== Felis catus TXNRD2 – thioredoxin-disulfide reductase ==

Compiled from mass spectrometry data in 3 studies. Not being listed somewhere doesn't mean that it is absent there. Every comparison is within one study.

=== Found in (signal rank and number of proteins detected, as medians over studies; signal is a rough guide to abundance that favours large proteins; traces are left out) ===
renal cortex | rank 900 of 2600 (1 study)
renal medulla | rank 990 of 2400 (1 study)
skeletal muscle | rank 1000 of 2100 (1 study)
oocytes | rank 1400 of 3200 (1 study)